P0613B07.138 Glucose-6-phosphate 1-dehydrogenase in Oryza sativa

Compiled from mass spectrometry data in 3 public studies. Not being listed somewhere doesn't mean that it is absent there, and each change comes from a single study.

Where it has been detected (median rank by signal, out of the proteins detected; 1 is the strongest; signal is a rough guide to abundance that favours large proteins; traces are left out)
- leaf; no. 1100 of 7700 (2 studies, 330 to 2000)
- seedling; no. 1200 of 4200 (1 study)
- seed; no. 2200 of 6000 (1 study)

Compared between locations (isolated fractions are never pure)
- Oryza sativa | seed vs leaf | 8x lower (n=3)